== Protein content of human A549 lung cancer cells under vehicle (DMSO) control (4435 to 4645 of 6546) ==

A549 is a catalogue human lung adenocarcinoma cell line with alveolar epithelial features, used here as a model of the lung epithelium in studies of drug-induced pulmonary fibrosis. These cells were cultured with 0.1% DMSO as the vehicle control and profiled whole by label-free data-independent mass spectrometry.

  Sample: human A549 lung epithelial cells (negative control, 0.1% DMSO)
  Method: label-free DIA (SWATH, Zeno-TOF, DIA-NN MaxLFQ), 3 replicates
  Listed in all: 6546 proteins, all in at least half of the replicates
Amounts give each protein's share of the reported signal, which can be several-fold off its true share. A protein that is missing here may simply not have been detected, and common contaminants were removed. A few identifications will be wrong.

  POLR3D (DNA-directed RNA polymerase III subunit RPC4) — 20 ppm
  DTWD2 (tRNA-uridine aminocarboxypropyltransferase 2) — 20 ppm
  MBTPS2 (Membrane-bound transcription factor site-2 protease) — 20 ppm
  GLRX2 (Glutaredoxin-2, mitochondrial) — 20 ppm
  CYBA (Cytochrome b-245 light chain) — 20 ppm
  C6orf47 (Uncharacterized protein C6orf47) — 20 ppm
  SYNPO (Synaptopodin) — 20 ppm
  PXN (Paxillin) — 20 ppm
  FAM3A (Protein FAM3A) — 20 ppm
  NELFA (Negative elongation factor A) — 20 ppm
  UCKL1 (Uridine-cytidine kinase-like 1) — 20 ppm
  TUBGCP4 (Gamma-tubulin complex component 4) — 20 ppm
  CCDC127 (Coiled-coil domain-containing protein 127) — 20 ppm
  BICD2 (Protein bicaudal D homolog 2) — 20 ppm
  INTS5 (Integrator complex subunit 5) — 20 ppm
  FRMD8 (FERM domain-containing protein 8) — 20 ppm
  WDR6 (tRNA (34-2'-O)-methyltransferase regulator WDR6) — 20 ppm
  C1GALT1C1 (C1GALT1-specific chaperone 1) — 20 ppm
  APLP2 (Amyloid beta precursor like protein 2) — 20 ppm
  RLIG1 (RNA ligase 1) — 20 ppm
  NPTXR (Neuronal pentraxin receptor) — 20 ppm
  GET1 (Guided entry of tail-anchored proteins factor 1) — 20 ppm
  GATAD2A (Transcriptional repressor p66-alpha) — 20 ppm
  TFB1M (Dimethyladenosine transferase 1, mitochondrial) — 20 ppm
  TMPPE (Transmembrane protein with metallophosphoesterase domain) — 20 ppm
  SLC20A2 (Sodium-dependent phosphate transporter 2) — 20 ppm
  DDX31 (ATP-dependent DNA helicase DDX31) — 20 ppm
  RYR3 (Ryanodine receptor 3) — 20 ppm
  TGFBR2 (TGF-beta receptor type-2) — 20 ppm
  LRWD1 (Leucine-rich repeat and WD repeat-containing protein 1) — 20 ppm
  EPHB4 (Ephrin type-B receptor 4) — 20 ppm
  APH1A (Gamma-secretase subunit APH-1A) — 20 ppm
  TBC1D13 (TBC1 domain family member 13) — 20 ppm
  RNF149 (E3 ubiquitin-protein ligase RNF149) — 20 ppm
  CCND1 (G1/S-specific cyclin-D1) — 20 ppm
  GDA (Guanine deaminase) — 20 ppm
  GFM2 (Ribosome-releasing factor 2, mitochondrial) — 20 ppm
  RPS6KB2 (Ribosomal protein S6 kinase beta-2) — 20 ppm
  CERT1 (Ceramide transfer protein) — 20 ppm
  DCUN1D4 (DCN1-like protein 4) — 20 ppm
  PARP14 (Protein mono-ADP-ribosyltransferase PARP14) — 20 ppm
  FLRT3 (Leucine-rich repeat transmembrane protein FLRT3) — 20 ppm
  POLR2J (DNA-directed RNA polymerase II subunit RPB11-a) — 20 ppm
  MIOS (GATOR2 complex protein MIOS) — 20 ppm
  SFSWAP (Splicing factor, suppressor of white-apricot homolog) — 19 ppm
  ARSA (Arylsulfatase A) — 19 ppm
  IRF2BP1 (Interferon regulatory factor 2-binding protein 1) — 19 ppm
  FBXW2 (F-box/WD repeat-containing protein 2) — 19 ppm
  HNF1B (Hepatocyte nuclear factor 1-beta) — 19 ppm
  AP1S3 (AP-1 complex subunit sigma-3) — 19 ppm
  TBC1D2B (TBC1 domain family member 2B) — 19 ppm
  CRBN (Protein cereblon) — 19 ppm
  PCID2 (PCI domain-containing protein 2) — 19 ppm
  SRP9 (Signal recognition particle 9 kDa protein) — 19 ppm
  HACL1 (2-hydroxyacyl-CoA lyase 1) — 19 ppm
  RABGEF1 (Rab5 GDP/GTP exchange factor) — 19 ppm
  CDCP1 (CUB domain-containing protein 1) — 19 ppm
  ATG9A (Autophagy-related protein 9A) — 19 ppm
  YBEY (Endoribonuclease YbeY) — 19 ppm
  BAAT (Bile acid-CoA:amino acid N-acyltransferase) — 19 ppm
  TMEM131 (Transmembrane protein 131) — 19 ppm
  AHR (Aryl hydrocarbon receptor) — 19 ppm
  AFTPH (Aftiphilin) — 19 ppm
  HLA-B (HLA class I histocompatibility antigen, B alpha chain) — 19 ppm
  PTS (6-pyruvoyl tetrahydrobiopterin synthase) — 19 ppm
  CDKN2AIP (CDKN2A-interacting protein) — 19 ppm
  FGF2 (Fibroblast growth factor 2) — 19 ppm
  ATG4B (Cysteine protease ATG4B) — 19 ppm
  C12orf57 (Protein C10) — 19 ppm
  PMS2 (Mismatch repair endonuclease PMS2) — 19 ppm
  KIFAP3 (Kinesin-associated protein 3) — 19 ppm
  KAT7 (Histone acetyltransferase KAT7) — 19 ppm
  CHAMP1 (Chromosome alignment-maintaining phosphoprotein 1) — 19 ppm
  KIF1B (Kinesin-like protein KIF1B) — 19 ppm
  SCAF1 (Splicing factor, arginine/serine-rich 19) — 19 ppm
  TBC1D2 (TBC1 domain family member 2A) — 19 ppm
  FZD6 (Frizzled-6) — 19 ppm
  CBR4 (3-oxoacyl-[acyl-carrier-protein] reductase) — 19 ppm
  PDZK1 (Na(+)/H(+) exchange regulatory cofactor NHE-RF3) — 19 ppm
  PPIE (Peptidyl-prolyl cis-trans isomerase E) — 19 ppm
  SP3 (Transcription factor Sp3) — 19 ppm
  ETFDH (Electron transfer flavoprotein-ubiquinone oxidoreductase, mitochondrial) — 19 ppm
  DAGLB (Diacylglycerol lipase-beta) — 19 ppm
  ITFG1 (T-cell immunomodulatory protein) — 19 ppm
  LRCH1 (Leucine-rich repeat and calponin homology domain-containing protein 1) — 19 ppm
  MYO19 (Unconventional myosin-XIX) — 19 ppm
  MPC2 (Mitochondrial pyruvate carrier 2) — 19 ppm
  CPLX2 (Complexin-2) — 19 ppm
  HUS1 (Checkpoint protein HUS1) — 19 ppm
  TPBG (Trophoblast glycoprotein) — 19 ppm
  H6PD (GDH/6PGL endoplasmic bifunctional protein) — 19 ppm
  PPFIBP2 (Liprin-beta-2) — 19 ppm
  EXOC6B (Exocyst complex component 6B) — 19 ppm
  UBP1 (Upstream-binding protein 1) — 19 ppm
  SLC25A46 (Mitochondrial outer membrane protein SLC25A46) — 19 ppm
  ANGEL2 (Protein angel homolog 2) — 19 ppm
  SLC7A1 (High affinity cationic amino acid transporter 1) — 19 ppm
  RPP25 (Ribonuclease P protein subunit p25) — 19 ppm
  BCL3 (B-cell lymphoma 3 protein) — 19 ppm
  AGPAT3 (1-acyl-sn-glycerol-3-phosphate acyltransferase gamma) — 19 ppm
  TRAF2 (TNF receptor-associated factor 2) — 19 ppm
  INPP1 (Inositol polyphosphate 1-phosphatase) — 19 ppm
  ZC3H7A (Zinc finger CCCH domain-containing protein 7A) — 19 ppm
  KCTD12 (BTB/POZ domain-containing protein KCTD12) — 19 ppm
  TARBP1 (tRNA (guanosine(18)-2'-O)-methyltransferase TARBP1) — 19 ppm
  TTC17 (Tetratricopeptide repeat protein 17) — 19 ppm
  PKD2 (Polycystin-2) — 19 ppm
  TNFRSF1A (Tumor necrosis factor receptor superfamily member 1A) — 19 ppm
  ORC3 (Origin recognition complex subunit 3) — 19 ppm
  FAM111A (Serine protease FAM111A) — 19 ppm
  GRAMD1B (Protein Aster-B) — 19 ppm
  TPRG1L (Tumor protein p63-regulated gene 1-like protein) — 19 ppm
  YTHDF2 (YTH domain-containing family protein 2) — 19 ppm
  PDK3 ([Pyruvate dehydrogenase (acetyl-transferring)] kinase isozyme 3, mitochondrial) — 19 ppm
  MTMR1 (Phosphatidylinositol-3-phosphate phosphatase MTMR1) — 19 ppm
  KBTBD4 (Kelch repeat and BTB domain-containing protein 4) — 19 ppm
  C1orf50 (Uncharacterized protein C1orf50) — 19 ppm
  ACSF3 (Malonate--CoA ligase ACSF3, mitochondrial) — 19 ppm
  TOR3A (Torsin-3A) — 19 ppm
  QRSL1 (Glutamyl-tRNA(Gln) amidotransferase subunit A, mitochondrial) — 19 ppm
  EML3 (Echinoderm microtubule-associated protein-like 3) — 19 ppm
  IRAK1 (Interleukin-1 receptor-associated kinase 1) — 19 ppm
  RAP1A (Ras-related protein Rap-1A) — 19 ppm
  TM2D3 (TM2 domain-containing protein 3) — 19 ppm
  IFRD2 (Interferon-related developmental regulator 2) — 19 ppm
  ZMIZ1 (Zinc finger MIZ domain-containing protein 1) — 19 ppm
  NSD2 (Histone-lysine N-methyltransferase NSD2) — 19 ppm
  WWC3 (Protein WWC3) — 19 ppm
  CTU2 (Cytoplasmic tRNA 2-thiolation protein 2) — 19 ppm
  ORC5 (Origin recognition complex subunit 5) — 19 ppm
  PDE8A (High affinity cAMP-specific and IBMX-insensitive 3',5'-cyclic phosphodiesterase 8A) — 19 ppm
  PDP1 ([Pyruvate dehydrogenase [acetyl-transferring]]-phosphatase 1, mitochondrial) — 19 ppm
  BECN1 (Beclin-1) — 19 ppm
  PRKCD (Protein kinase C delta type) — 19 ppm
  RNF121 (E3 ubiquitin ligase RNF121) — 19 ppm
  UBR1 (E3 ubiquitin-protein ligase UBR1) — 19 ppm
  MED4 (Mediator of RNA polymerase II transcription subunit 4) — 19 ppm
  CHEK2 (Serine/threonine-protein kinase Chk2) — 19 ppm
  BET1L (BET1-like protein) — 19 ppm
  MTPN (Myotrophin) — 19 ppm
  TRIM9 (E3 ubiquitin-protein ligase TRIM9) — 19 ppm
  MGAT1 (Alpha-1,3-mannosyl-glycoprotein 2-beta-N-acetylglucosaminyltransferase) — 19 ppm
  CACNA2D1 (Voltage-dependent calcium channel subunit alpha-2/delta-1) — 19 ppm
  KTI12 (Protein KTI12 homolog) — 19 ppm
  ANKZF1 (tRNA endonuclease ANKZF1) — 19 ppm
  IKBKG (NF-kappa-B essential modulator) — 19 ppm
  TMEM128 (Transmembrane protein 128) — 19 ppm
  TRAPPC12 (Trafficking protein particle complex subunit 12) — 19 ppm
  SMARCAD1 (SWI/SNF-related matrix-associated actin-dependent regulator of chromatin subfamily A containing DEAD/H box 1) — 18 ppm
  TENT4B (Terminal nucleotidyltransferase 4B) — 18 ppm
  RANBP1 (Ran-specific GTPase-activating protein) — 18 ppm
  RIGI (Antiviral innate immune response receptor RIG-I) — 18 ppm
  EPN2 (Epsin-2) — 18 ppm
  NTRK3 (NT-3 growth factor receptor) — 18 ppm
  R3HCC1 (R3H and coiled-coil domain-containing protein 1) — 18 ppm
  ASB6 (Ankyrin repeat and SOCS box protein 6) — 18 ppm
  CEP85 (Centrosomal protein of 85 kDa) — 18 ppm
  PTMA (Prothymosin alpha) — 18 ppm
  NDRG4 (Protein NDRG4) — 18 ppm
  ZFYVE16 (Zinc finger FYVE domain-containing protein 16) — 18 ppm
  SLC22A5 (Organic cation/carnitine transporter 2) — 18 ppm
  HSCB (Iron-sulfur cluster co-chaperone protein HscB) — 18 ppm
  PKP4 (Plakophilin-4) — 18 ppm
  PPP1R21 (Protein phosphatase 1 regulatory subunit 21) — 18 ppm
  FAM120C (Constitutive coactivator of PPAR-gamma-like protein 2) — 18 ppm
  CNNM4 (Metal transporter CNNM4) — 18 ppm
  RPP25L (Ribonuclease P protein subunit p25-like protein) — 18 ppm
  BLOC1S2 (Biogenesis of lysosome-related organelles complex 1 subunit 2) — 18 ppm
  NUP42 (Nucleoporin NUP42) — 18 ppm
  BUB1B (Mitotic checkpoint serine/threonine-protein kinase BUB1 beta) — 18 ppm
  ZFYVE26 (Zinc finger FYVE domain-containing protein 26) — 18 ppm
  TRMT13 (tRNA:m(4)X modification enzyme TRM13 homolog) — 18 ppm
  GLMP (Glycosylated lysosomal membrane protein) — 18 ppm
  SPATA20 (Spermatogenesis-associated protein 20) — 18 ppm
  USP34 (Ubiquitin carboxyl-terminal hydrolase 34) — 18 ppm
  CLK3 (Dual specificity protein kinase CLK3) — 18 ppm
  PARG (Poly(ADP-ribose) glycohydrolase) — 18 ppm
  TSKU (Tsukushi) — 18 ppm
  AP4M1 (AP-4 complex subunit mu-1) — 18 ppm
  ANKS1B (Ankyrin repeat and sterile alpha motif domain-containing protein 1B) — 18 ppm
  ISCU (Iron-sulfur cluster assembly enzyme ISCU) — 18 ppm
  DCP1A (mRNA-decapping enzyme 1A) — 18 ppm
  KCT2 (Keratinocyte-associated transmembrane protein 2) — 18 ppm
  HDAC3 (Histone deacetylase 3) — 18 ppm
  DHTKD1 (2-oxoadipate dehydrogenase complex component E1) — 18 ppm
  DCDC2 (Doublecortin domain-containing protein 2) — 18 ppm
  DHRS7B (Dehydrogenase/reductase SDR family member 7B) — 18 ppm
  TSC22D4 (TSC22 domain family protein 4) — 18 ppm
  METTL15 (12S rRNA N(4)-cytidine methyltransferase METTL15) — 18 ppm
  MDC1 (Mediator of DNA damage checkpoint protein 1) — 18 ppm
  NDUFA3 (NADH dehydrogenase [ubiquinone] 1 alpha subcomplex subunit 3) — 18 ppm
  MED20 (Mediator of RNA polymerase II transcription subunit 20) — 18 ppm
  PEX13 (Peroxisomal membrane protein PEX13) — 18 ppm
  WDR7 (WD repeat-containing protein 7) — 18 ppm
  REXO4 (RNA exonuclease 4) — 18 ppm
  SAP130 (Histone deacetylase complex subunit SAP130) — 18 ppm
  XPO6 (Exportin-6) — 18 ppm
  SSH1 (Protein phosphatase Slingshot homolog 1) — 18 ppm
  CIAO3 (Cytosolic iron-sulfur assembly component 3) — 18 ppm
  PTPRK (Receptor-type tyrosine-protein phosphatase kappa) — 18 ppm
  DOCK1 (Dedicator of cytokinesis protein 1) — 18 ppm
  NOVA1 (RNA-binding protein Nova-1) — 18 ppm
  SNX33 (Sorting nexin-33) — 18 ppm
  APH1B (Gamma-secretase subunit APH-1B) — 18 ppm
  NSUN6 (tRNA (cytosine(72)-C(5))-methyltransferase NSUN6) — 18 ppm
  R3HDM2 (R3H domain-containing protein 2) — 18 ppm
  ARHGAP29 (Rho GTPase-activating protein 29) — 18 ppm
  POGLUT3 (Protein O-glucosyltransferase 3) — 18 ppm
  AP4S1 (AP-4 complex subunit sigma-1) — 18 ppm
  RALGAPA1 (Ral GTPase-activating protein subunit alpha-1) — 18 ppm
  ARHGEF18 (Rho guanine nucleotide exchange factor 18) — 18 ppm